== Rattus norvegicus Ube4b – Ubiquitin conjugation factor E4 [F1M8V2] ==

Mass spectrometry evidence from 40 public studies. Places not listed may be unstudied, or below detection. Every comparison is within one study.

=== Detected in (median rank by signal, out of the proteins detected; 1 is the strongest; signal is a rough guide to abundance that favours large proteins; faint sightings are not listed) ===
heart primordium [no. 750 of 7200 (1 study)]
primitive heart tube [no. 930 of 7100 (1 study)]
neurointermediate lobe of pituitary [no. 1100 of 7400 (2 studies, 990 to 1200)]
astrocytes [no. 970 of 3700 (1 study)]
prostate [no. 1100 of 3900 (1 study)]
INS-1 cells [no. 1400 of 5000 (1 study)]
cortical neurons [no. 1400 of 4700 (1 study)]
oligodendrocyte precursor cells [no. 1200 of 3400 (1 study)]
PC12 cells [no. 1400 of 3900 (1 study)]
RCS cells [no. 1300 of 3400 (1 study)]
spermatocytes [no. 1500 of 4300 (1 study)]
spermatids [no. 1500 of 4200 (1 study)]
frontal cortex [no. 2000 of 5800 (2 studies, 1700 to 2400)]
trigeminal ganglion [no. 2000 of 4800 (1 study)]
Sertoli cells [no. 1900 of 4400 (1 study)]
cardiac fibroblasts [no. 1500 of 2800 (1 study)]
cultured neuronal cells [no. 2400 of 6300 (1 study)]
hippocampus [no. 2700 of 6800 (4 studies, 2100 to 3200)]
thymus [no. 2000 of 3800 (1 study)]
NR8383 cells [no. 2600 of 6000 (1 study)]
cardiomyocytes [no. 2200 of 4200 (2 studies, 1800 to 2500)]
medial prefrontal cortex [no. 2200 of 4500 (1 study)]
INS-1E cells [no. 3400 of 10000 (1 study)]
liver [no. 2300 of 4600 (3 studies, 1100 to 3100)]
nucleus accumbens [no. 2700 of 5900 (2 studies, 2300 to 3100)]
left atrium [no. 2900 of 5600 (1 study)]
kidney [no. 3600 of 7600 (2 studies, 2900 to 4300)]
right atrium [no. 3100 of 5700 (1 study)]
cerebellar white matter [no. 2900 of 4900 (1 study)]
brain [no. 3300 of 6100 (2 studies, 2600 to 4000)]
left ventricle [no. 3100 of 5400 (1 study)]
cerebral cortex [no. 2700 of 3900 (1 study)]
testis [no. 3300 of 5600 (1 study)]
right ventricle [no. 3200 of 5300 (1 study)]
cerebellum molecular layer [no. 3300 of 5100 (1 study)]
spinal cord [no. 4300 of 6700 (2 studies, 3700 to 4800)]
bone marrow mesenchymal stromal cells [no. 4900 of 7300 (1 study)]

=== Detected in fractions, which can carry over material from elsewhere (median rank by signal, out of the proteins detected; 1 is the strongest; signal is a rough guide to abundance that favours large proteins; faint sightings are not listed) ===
L6 myoblasts, membranes [no. 1400 of 6200 (1 study)]
INS-1E cells, cytoplasm [no. 1800 of 6800 (1 study)]

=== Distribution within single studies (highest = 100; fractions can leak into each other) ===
skeletal muscle 100, testis 57, lung 33, kidney 29
fractions of INS-1E cells: cytoplasm 100, whole 44, membranes 13, nucleus 7

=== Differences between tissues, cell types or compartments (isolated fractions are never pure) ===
cytoplasm vs total lysate — Rattus norvegicus INS-1E cells — 1.8× higher (n=3)
membrane fraction vs total lysate — Rattus norvegicus INS-1E cells — 4× lower (n=3)
nucleus vs total lysate — Rattus norvegicus INS-1E cells — 7× lower (n=3)
leg muscle vs kidney — Rattus norvegicus — 3.8× higher (n=4)

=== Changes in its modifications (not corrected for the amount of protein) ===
S23 phosphorylation (F1M8V2): hyperosmotic stress vs untreated — differentiated rat L6 myotubes — 1.9× higher (n=3)
S31 phosphorylation (F1M8V2): hyperosmotic stress vs untreated — differentiated rat L6 myotubes — 2.5× higher (n=3)
S78 phosphorylation (F1M8V2): TPA vs untreated — differentiated rat L6 myotubes — 4.7× higher (n=3)
S84 phosphorylation (F1M8V2): hyperosmotic stress vs untreated — differentiated rat L6 myotubes — 2.5× lower (n=3)
T27 phosphorylation (F1M8V2): hyperosmotic stress vs untreated — differentiated rat L6 myotubes — 1.8× higher (n=3)